Gallus gallus TMEM126A (Uncharacterized protein)

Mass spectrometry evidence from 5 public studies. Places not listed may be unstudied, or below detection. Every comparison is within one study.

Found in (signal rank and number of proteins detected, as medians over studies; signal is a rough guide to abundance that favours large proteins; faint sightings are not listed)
• midbrain | #1500 of 5800 (1 study)
• liver | #2000 of 5300 (1 study)
• chondrogenic micromass culture | #2400 of 5900 (1 study)
• brain | #3000 of 6300 (1 study)
• DT40 cells | #3000 of 6100 (1 study)